**Protein abundance in wild-type Mycobacterium tuberculosis grown with ferric citrate as the iron source (1 to 287 of 2011)**

Wild-type Mycobacterium tuberculosis was first starved of iron in iron-free medium and then grown in minimal medium where ferric citrate was the only iron source. Whole bacterial cells were digested and their proteins quantified by label-free mass spectrometry. These cultures are the iron-salt reference for a study asking how the bacterium takes up iron from heme.

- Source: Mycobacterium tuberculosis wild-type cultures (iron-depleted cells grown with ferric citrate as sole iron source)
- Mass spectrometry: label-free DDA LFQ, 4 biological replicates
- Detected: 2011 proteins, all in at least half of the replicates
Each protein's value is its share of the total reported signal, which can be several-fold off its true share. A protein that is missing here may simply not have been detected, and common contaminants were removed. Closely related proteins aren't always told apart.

| rank | symbol | description | share (ppm) |
| --- | --- | --- | --- |
| 1 | hspX | Alpha-crystallin | 110000 |
| 2 | groEL2 | Chaperonin GroEL 2 | 78000 |
| 3 | groES | Co-chaperonin GroES | 67000 |
| 4 | purC | Phosphoribosylaminoimidazole-succinocarboxamide synthase | 26000 |
| 5 | dnaK | Chaperone protein DnaK | 19000 |
| 6 | mihF | Integration host factor | 18000 |
| 7 | esxB | ESAT-6-like protein EsxB | 17000 |
| 8 | mtb12 | Low molecular weight antigen MTB12 | 14000 |
| 9 | metE | 5-methyltetrahydropteroyltriglutamate--homocysteine methyltransferase | 12000 |
| 10 | tuf | Elongation factor Tu | 11000 |
| 11 | esxA | 6 kDa early secretory antigenic target | 11000 |
| 12 | mpt64 | Immunogenic protein MPT64 | 8200 |
| 13 | glnA1 | Glutamine synthetase | 6500 |
| 14 | glgB | 1,4-alpha-glucan branching enzyme GlgB | 6400 |
| 15 | katG | Catalase-peroxidase | 6100 |
| 16 | lprG | Lipoarabinomannan carrier protein LprG | 5600 |
| 17 | lsr2 | Nucleoid-associated protein Lsr2 | 4900 |
| 18 | fbpB | Diacylglycerol acyltransferase/mycolyltransferase Ag85B | 4900 |
| 19 | Rv0831c | Conserved protein | 4700 |
| 20 | groEL1 | Chaperonin GroEL 1 | 4600 |
| 21 | etfA | Electron transfer flavoprotein subunit alpha | 4600 |
| 22 | garA | Glycogen accumulation regulator GarA | 4500 |
| 23 | gap | Glyceraldehyde-3-phosphate dehydrogenase | 4500 |
| 24 | ahcY | Adenosylhomocysteinase | 4500 |
| 25 | mpt63 | Immunogenic protein MPT63 | 4500 |
| 26 | Rv0247c | Probable succinate dehydrogenase [iron-sulfur subunit] (Succinic dehydrogenase) | 4400 |
| 27 | lpqH | Lipoprotein LpqH | 4300 |
| 28 | sodB | Superoxide dismutase [Fe] | 4200 |
| 29 | fhaA | FHA domain-containing protein FhaA | 4000 |
| 30 | fbpA | Diacylglycerol acyltransferase/mycolyltransferase Ag85A | 3900 |
| 31 | Rv1708 | Uncharacterized protein Rv1708 | 3900 |
| 32 | pstS1 | Phosphate-binding protein PstS 1 | 3600 |
| 33 | atpD | ATP synthase subunit beta | 3500 |
| 34 | hbhA | Heparin-binding hemagglutinin | 3500 |
| 35 | fadA3 | Probable beta-ketoacyl CoA thiolase FadA3 | 3400 |
| 36 | trxA | Thioredoxin | 3400 |
| 37 | gltA2 | Citrate synthase 1 | 3300 |
| 38 | kasA | 3-oxoacyl-[acyl-carrier-protein] synthase 1 | 3100 |
| 39 | cysA1 | Putative thiosulfate sulfurtransferase | 3000 |
| 40 | echA3 | Probable enoyl-CoA hydratase EchA3 (Enoyl hydrase) (Unsaturated acyl-CoA hydratase) (Crotonase) | 3000 |
| 41 | fbpC | Diacylglycerol acyltransferase/mycolyltransferase Ag85C | 3000 |
| 42 | fba | Fructose-bisphosphate aldolase | 2900 |
| 43 | Rv2140c | UPF0098 protein Rv2140c | 2900 |
| 44 | lpdC | Dihydrolipoyl dehydrogenase | 2800 |
| 45 | eno | Enolase | 2800 |
| 46 | ppiA | Peptidyl-prolyl cis-trans isomerase A | 2700 |
| 47 | fadA2 | Probable acetyl-CoA acyltransferase FadA2 (3-ketoacyl-CoA thiolase) (Beta-ketothiolase) | 2700 |
| 48 | TB16.3 | Conserved protein TB16.3 | 2700 |
| 49 | bisC | Probable biotin sulfoxide reductase BisC (BDS reductase) (BSO reductase) | 2600 |
| 50 | lppX | Putative phthiocerol dimycocerosate transporter LppX | 2600 |
| 51 | frr | Ribosome-recycling factor | 2500 |
| 52 | atpA | ATP synthase subunit alpha | 2500 |
| 53 | lprA | Lipoprotein LprA | 2500 |
| 54 | rplL | Large ribosomal subunit protein bL12 | 2400 |
| 55 | glcB | Malate synthase G | 2300 |
| 56 | aceE | Pyruvate dehydrogenase E1 component | 2300 |
| 57 | sucC | Succinate--CoA ligase [ADP-forming] subunit beta | 2300 |
| 58 | accA3 | Biotin-dependent acyl-coenzyme A carboxylase alpha3 subunit | 2300 |
| 59 | espA | ESX-1 secretion-associated protein EspA | 2200 |
| 60 | acn | Aconitate hydratase A | 2200 |
| 61 | Rv3747 | Conserved protein | 2100 |
| 62 | tpx | Thiol peroxidase | 2100 |
| 63 | tkt | Transketolase | 2100 |
| 64 | Rv1738 | Uncharacterized protein Rv1738 | 2100 |
| 65 | clpP2 | ATP-dependent Clp protease proteolytic subunit 2 | 2100 |
| 66 | pnp | Polyribonucleotide nucleotidyltransferase | 2100 |
| 67 | mmcO | Multicopper oxidase MmcO | 2100 |
| 68 | tal | Transaldolase | 2100 |
| 69 | cut7 | Carboxylesterase Culp1 | 2100 |
| 70 | pstS2 | Phosphate-binding protein PstS 2 | 2000 |
| 71 | ssb | Single-stranded DNA-binding protein | 2000 |
| 72 | etfB | Electron transfer flavoprotein subunit beta | 2000 |
| 73 | ricR | Copper-sensing transcriptional repressor RicR | 2000 |
| 74 | acpM | Meromycolate extension acyl carrier protein | 1900 |
| 75 | moaB2 | MoCF_biosynth domain-containing protein | 1900 |
| 76 | Rv1636 | Universal stress protein Rv1636 | 1900 |
| 77 | wag31 | Cell wall synthesis protein Wag31 | 1900 |
| 78 | fadB | 3-hydroxyacyl-CoA dehydrogenase | 1800 |
| 79 | metK | S-adenosylmethionine synthase | 1800 |
| 80 | fabG4 | 3-oxoacyl-[acyl-carrier-protein] reductase [NADH] | 1800 |
| 81 | apa | Alanine and proline-rich secreted protein Apa | 1800 |
| 82 | rplI | Large ribosomal subunit protein bL9 | 1800 |
| 83 | fadE10 | Probable acyl-CoA dehydrogenase FadE10 | 1800 |
| 84 | mdh | Malate dehydrogenase | 1800 |
| 85 | mpt53 | Soluble secreted antigen MPT53 | 1700 |
| 86 | adoK | Adenosine kinase | 1700 |
| 87 | nadC | Nicotinate-nucleotide pyrophosphorylase [carboxylating] | 1700 |
| 88 | secE2 | Calcium dodecin | 1700 |
| 89 | ahpD | Alkyl hydroperoxide reductase AhpD | 1700 |
| 90 | fumC | Fumarate hydratase class II | 1600 |
| 91 | tsf | Elongation factor Ts | 1600 |
| 92 | chsB1 | Hydroxyacyl-CoA dehydrogenase ChsB1 | 1600 |
| 93 | atpG | ATP synthase gamma chain | 1600 |
| 94 | echA8 | Probable enoyl-CoA hydratase EchA8 | 1600 |
| 95 | Rv1159A | Putative pterin-4-alpha-carbinolamine dehydratase | 1600 |
| 96 | kasB | 3-oxoacyl-[acyl-carrier-protein] synthase 2 | 1500 |
| 97 | fadD2 | Probable fatty-acid-CoA ligase FadD2 (Fatty-acid-CoA synthetase) (Fatty-acid-CoA synthase) | 1500 |
| 98 | Rv3161c | Possible dioxygenase | 1500 |
| 99 | serC | Phosphoserine aminotransferase | 1500 |
| 100 | rpoA | DNA-directed RNA polymerase subunit alpha | 1500 |
| 101 | Rv2623 | Universal stress protein Rv2623 | 1500 |
| 102 | greA | Transcription elongation factor GreA | 1500 |
| 103 | clpP1 | ATP-dependent Clp protease proteolytic subunit 1 | 1400 |
| 104 | Rv3224 | Possible iron-regulated short-chain dehydrogenase/reductase | 1400 |
| 105 | grpE | Protein GrpE | 1400 |
| 106 | Rv2159c | Alkyl hydroperoxide reductase Rv2159c | 1400 |
| 107 | rpsC | Small ribosomal subunit protein uS3 | 1400 |
| 108 | rpsA | Small ribosomal subunit protein bS1 | 1400 |
| 109 | cadI | Cadmium-induced protein CadI | 1400 |
| 110 | accD5 | Biotin-dependent acetyl-/propionyl-coenzyme A carboxylase beta5 subunit | 1300 |
| 111 | fadD32 | Long-chain-fatty-acid--AMP ligase FadD32 | 1300 |
| 112 | espE | ESX-1 secretion-associated protein EspE | 1300 |
| 113 | glgP | Glycogen phosphorylase | 1300 |
| 114 | rplA | Large ribosomal subunit protein uL1 | 1300 |
| 115 | rpiB | Ribose-5-phosphate isomerase B | 1300 |
| 116 | sseA | Putative thiosulfate sulfurtransferase SseA | 1200 |
| 117 | Rv1558 | F420H(2)-dependent quinone reductase Rv1558 | 1200 |
| 118 | echA21 | Possible enoyl-CoA hydratase EchA21 (Enoyl hydrase) (Unsaturated acyl-CoA hydratase) (Crotonase) | 1200 |
| 119 | mymT | Metallothionein | 1200 |
| 120 | pspA | PspA protein | 1200 |
| 121 | clpB | Chaperone protein ClpB | 1200 |
| 122 | sucD | Succinate--CoA ligase [ADP-forming] subunit alpha | 1200 |
| 123 | desA1 | Putative acyl-[acyl-carrier-protein] desaturase DesA1 | 1200 |
| 124 | Rv0854 | Conserved protein | 1200 |
| 125 | pstS3 | Phosphate-binding protein PstS 3 | 1200 |
| 126 | prcA | Proteasome subunit alpha | 1100 |
| 127 | mtcA1 | Beta-carbonic anhydrase 1 | 1100 |
| 128 | inhA | Enoyl-[acyl-carrier-protein] reductase [NADH] | 1100 |
| 129 | bfrB | Bacterioferritin BfrB | 1100 |
| 130 | pckG | Phosphoenolpyruvate carboxykinase [GTP] | 1100 |
| 131 | fadA4 | Probable acetyl-CoA acetyltransferase | 1100 |
| 132 | efp | Elongation factor P | 1100 |
| 133 | ppa | Inorganic pyrophosphatase | 1100 |
| 134 | hrp1 | Hypoxic response protein 1 | 1100 |
| 135 | prs | Ribose-phosphate pyrophosphokinase | 1100 |
| 136 | tpiA | Triosephosphate isomerase | 1100 |
| 137 | pdxS | Pyridoxal 5'-phosphate synthase subunit PdxS | 1100 |
| 138 | lppZ | Probable conserved lipoprotein LppZ | 1100 |
| 139 | fadE25 | Probable acyl-CoA dehydrogenase FadE25 | 1100 |
| 140 | htdY | 3-hydroxyacyl-thioester dehydratase Y | 1000 |
| 141 | prcB | Proteasome subunit beta | 1000 |
| 142 | echA16 | Probable enoyl-CoA hydratase EchA16 (Enoyl hydrase) (Unsaturated acyl-CoA hydratase) (Crotonase) | 1000 |
| 143 | serA | D-3-phosphoglycerate dehydrogenase | 1000 |
| 144 | espF | ESX-1 secretion-associated protein EspF | 1000 |
| 145 | htpG | Chaperone protein HtpG | 1000 |
| 146 | fadA | Putative acyltransferase Rv0859 | 1000 |
| 147 | pks13 | Polyketide synthase Pks13 | 1000 |
| 148 | pyrH | Uridylate kinase | 1000 |
| 149 | Rv2285 | Putative diacyglycerol O-acyltransferase Rv2285 | 1000 |
| 150 | sseC1/sseC2 | Uncharacterized protein Rv3118 | 1000 |
| 151 | pdtaR | Transcriptional regulatory protein PdtaR | 1000 |
| 152 | espB | ESX-1 secretion-associated protein EspB | 1000 |
| 153 | Rv2417c | DegV domain-containing protein Rv2417c | 990 |
| 154 | dlaT | Dihydrolipoyllysine-residue acetyltransferase component of pyruvate dehydrogenase complex | 980 |
| 155 | menB | 1,4-dihydroxy-2-naphthoyl-CoA synthase | 980 |
| 156 | Rv1498A | Conserved protein | 950 |
| 157 | mpt51 | MPT51/MPB51 antigen | 940 |
| 158 | gnd2 | Probable 6-phosphogluconate dehydrogenase,decarboxylating Gnd2 | 930 |
| 159 | pgi | Glucose-6-phosphate isomerase | 930 |
| 160 | proC | Pyrroline-5-carboxylate reductase | 910 |
| 161 | end | Probable endonuclease 4 | 900 |
| 162 | cut2 | Probable carboxylesterase Culp2 | 900 |
| 163 | mhuD | Heme oxygenase (mycobilin-producing) | 890 |
| 164 | infA | Translation initiation factor IF-1 | 880 |
| 165 | Rv3075c | Conserved protein | 880 |
| 166 | Rv1324 | Uncharacterized protein Rv1324 | 880 |
| 167 | dnaN | Beta sliding clamp | 870 |
| 168 | htrA1 | Probable serine protease HtrA1 | 870 |
| 169 | bfr | Bacterioferritin BfrA | 860 |
| 170 | hadB | (3R)-hydroxyacyl-ACP dehydratase subunit HadB | 860 |
| 171 | glpX | Fructose-1,6-bisphosphatase class 2 | 850 |
| 172 | Rv0530 | Conserved protein | 850 |
| 173 | Rv0566c | Nucleotide-binding protein Rv0566c | 850 |
| 174 | thrC | Threonine synthase | 830 |
| 175 | rpoC | DNA-directed RNA polymerase subunit beta' | 820 |
| 176 | TB9.4 | Conserved protein TB9.4 | 820 |
| 177 | TB22.2 | Esterase Rv3036c | 810 |
| 178 | Rv2204c | Protein Rv2204c | 810 |
| 179 | Rv2969c | Possible conserved membrane or secreted protein | 810 |
| 180 | tgs2 | Probable diacyglycerol O-acyltransferase tgs2 | 800 |
| 181 | rpsF | Small ribosomal subunit protein bS6 | 800 |
| 182 | Rv2298 | Uncharacterized oxidoreductase Rv2298 | 800 |
| 183 | lpqL | Probable lipoprotein aminopeptidase LpqL | 790 |
| 184 | Rv3722c | Aspartate aminotransferase | 790 |
| 185 | hsp | Heat shock protein Hsp (Heat-stress-induced ribosome-binding protein A) | 780 |
| 186 | deoA | Thymidine phosphorylase | 780 |
| 187 | enc | Type 1 encapsulin shell protein | 780 |
| 188 | Rv0248c | Probable succinate dehydrogenase [iron-sulfur subunit] (Succinic dehydrogenase) | 780 |
| 189 | Rv0148 | Putative short-chain type dehydrogenase/reductase Rv0148 | 780 |
| 190 | moxR1 | Chaperone MoxR1 | 760 |
| 191 | pepN | Alanine aminopeptidase | 760 |
| 192 | lldD | Putative L-lactate dehydrogenase | 760 |
| 193 | Rv0569 | Uncharacterized protein Rv0569 | 760 |
| 194 | cfp32 | Putative glyoxylase CFP32 | 750 |
| 195 | rpsI | Small ribosomal subunit protein uS9 | 750 |
| 196 | sodC | Superoxide dismutase [Cu-Zn] | 740 |
| 197 | Rv0580c | Conserved protein | 740 |
| 198 | ephG | Epoxide hydrolase EphG | 740 |
| 199 | leuB | 3-isopropylmalate dehydrogenase | 740 |
| 200 | ilvD | Dihydroxy-acid dehydratase | 740 |
| 201 | nrdE | Ribonucleoside-diphosphate reductase subunit alpha | 730 |
| 202 | rpsT | Small ribosomal subunit protein bS20 | 720 |
| 203 | clpC1 | ATP-dependent Clp protease ATP-binding subunit ClpC1 | 720 |
| 204 | Rv2971 | Aldo-keto reductase Rv2971 | 720 |
| 205 | cbs | Probable cystathionine beta-synthase Rv1077 | 710 |
| 206 | rpsQ | Small ribosomal subunit protein uS17 | 710 |
| 207 | ilvC | Ketol-acid reductoisomerase (NADP(+)) | 710 |
| 208 | acg | Putative NAD(P)H nitroreductase acg | 700 |
| 209 | rplT | Large ribosomal subunit protein bL20 | 700 |
| 210 | purU | Formyltetrahydrofolate deformylase | 700 |
| 211 | Rv3720 | Probable fatty acid methyltransferase Rv3720 | 690 |
| 212 | virR | Vesiculogenesis and immune response regulator | 690 |
| 213 | rplD | Large ribosomal subunit protein uL4 | 690 |
| 214 | proA | Gamma-glutamyl phosphate reductase | 680 |
| 215 | rpsP | Small ribosomal subunit protein bS16 | 680 |
| 216 | Rv1855c | Possible oxidoreductase | 680 |
| 217 | gabD1 | Succinate-semialdehyde dehydrogenase [NADP(+)] 1 | 670 |
| 218 | nusG | Transcription termination/antitermination protein NusG | 670 |
| 219 | adk | Adenylate kinase | 670 |
| 220 | lpqE | Putative lipoprotein LpqE | 670 |
| 221 | adhC | NADP-dependent alcohol dehydrogenase C | 660 |
| 222 | ideR | Iron-dependent repressor IdeR | 660 |
| 223 | pepQ | Probable cytoplasmic peptidase PepQ | 660 |
| 224 | mas | Probable multifunctional mycocerosic acid synthase membrane-associated Mas | 660 |
| 225 | dapA | 4-hydroxy-tetrahydrodipicolinate synthase | 660 |
| 226 | fadB2 | 3-hydroxybutyryl-CoA dehydrogenase | 660 |
| 227 | guaB1 | GMP reductase | 660 |
| 228 | kgd | Multifunctional 2-oxoglutarate metabolism enzyme | 660 |
| 229 | rplR | Large ribosomal subunit protein uL18 | 660 |
| 230 | gdh | NAD-specific glutamate dehydrogenase | 650 |
| 231 | Rv3699 | Conserved protein | 640 |
| 232 | rpoB | DNA-directed RNA polymerase subunit beta | 640 |
| 233 | Rv2280 | Uncharacterized FAD-linked oxidoreductase Rv2280 | 640 |
| 234 | citE | Citrate lyase subunit beta-like protein | 640 |
| 235 | Rv2716 | Uncharacterized protein Rv2716 | 640 |
| 236 | rplX | Large ribosomal subunit protein uL24 | 640 |
| 237 | Rv0187 | Catechol O-methyltransferase | 640 |
| 238 | Rv2091c | Uncharacterized protein Rv2091c | 640 |
| 239 | Rv1703c | Probable O-methyltransferase Rv1703c | 630 |
| 240 | csoR | Copper-sensing transcriptional repressor CsoR | 620 |
| 241 | pra | Proline-rich antigen homolog | 620 |
| 242 | Rv3520c | Putative coenzyme F420-dependent oxidoreductase Rv3520c | 620 |
| 243 | leuA | 2-isopropylmalate synthase | 620 |
| 244 | pcaA | Cyclopropane mycolic acid synthase 3 | 620 |
| 245 | Rv2129c | Probable oxidoreductase | 620 |
| 246 | rpsS | Small ribosomal subunit protein uS19 | 620 |
| 247 | glyA1 | Serine hydroxymethyltransferase 1 | 620 |
| 248 | ahpC | Alkyl hydroperoxide reductase C | 610 |
| 249 | Rv3678c | Conserved protein | 610 |
| 250 | mmpR5 | HTH-type transcriptional regulator MmpR5 | 610 |
| 251 | pepD | Serine protease PepD | 610 |
| 252 | icd-2 | Isocitrate dehydrogenase [NADP] 2 | 610 |
| 253 | devR | DNA-binding transcriptional activator DevR/DosR | 610 |
| 254 | Rv2141c | Conserved protein | 610 |
| 255 | Rv0036c | Uncharacterized protein Rv0036c | 610 |
| 256 | glnA2 | Glutamine synthetase | 610 |
| 257 | trpB | Tryptophan synthase beta chain | 600 |
| 258 | adhB | Alcohol dehydrogenase B | 600 |
| 259 | rph | Ribonuclease PH | 600 |
| 260 | tig | Trigger factor | 600 |
| 261 | accD4 | Biotin-dependent long chain acyl-coenzyme A carboxylase beta4 subunit | 590 |
| 262 | Rv0635 | UPF0336 protein Rv0635 | 590 |
| 263 | Rv1404 | Probable transcriptional regulatory protein | 590 |
| 264 | Rv3205c | Conserved protein | 580 |
| 265 | Rv1813c | Uncharacterized protein Rv1813c | 580 |
| 266 | fadD31 | Probable acyl-CoA ligase FadD31 (Acyl-CoA synthetase) (Acyl-CoA synthase) | 580 |
| 267 | lpqN | Lipoprotein LpqN | 570 |
| 268 | pknD | Serine/threonine-protein kinase PknD | 570 |
| 269 | Rv1637c | Conserved protein | 560 |
| 270 | echA9 | Possible enoyl-CoA hydratase EchA9 (Enoyl hydrase) (Unsaturated acyl-CoA hydratase) (Crotonase) | 560 |
| 271 | glgE | Alpha-1,4-glucan:maltose-1-phosphate maltosyltransferase | 550 |
| 272 | pyk | Pyruvate kinase | 550 |
| 273 | Rv1869c | Probable reductase | 550 |
| 274 | Rv2603c | Probable transcriptional regulatory protein Rv2603c | 540 |
| 275 | esxN/esxV/esxI | ESAT-6-like protein EsxN | 540 |
| 276 | desA2 | Putative acyl-[acyl-carrier-protein] desaturase DesA2 | 540 |
| 277 | carD | RNA polymerase-binding transcription factor CarD | 540 |
| 278 | mtrA | DNA-binding response regulator MtrA | 540 |
| 279 | Rv3127 | Uncharacterized protein Rv3127 | 540 |
| 280 | fadE24 | Probable acyl-CoA dehydrogenase FadE24 | 540 |
| 281 | Rv3718c | Conserved protein | 540 |
| 282 | Rv3401 | Uncharacterized glycosyl hydrolase Rv3401 | 540 |
| 283 | qcrC | Cytochrome bc1 complex cytochrome c subunit | 540 |
| 284 | crp | CRP-like cAMP-activated global transcriptional regulator | 540 |
| 285 | metC | Probable O-acetylhomoserine sulfhydrylase MetC (Homocysteine synthase) (O-acetylhomoserine (Thiol)-lyase) (OAH sulfhydrylase) (O-acetyl-L-homoserine sulfhydrylase) | 530 |
| 286 | Rv0731c | Putative S-adenosyl-L-methionine-dependent methyltransferase Rv0731c | 530 |
| 287 | rne | Ribonuclease E | 520 |

The alpha-crystallin HspX, a small heat-shock protein of the dormancy (DosR) regulon, leads the list, ahead of the GroEL2–GroES chaperonin and DnaK. Well-known secreted antigens such as EsxA (ESAT-6), EsxB (CFP-10), MPT64, MPT63 and the Ag85 mycolyltransferases rank high in these cell samples.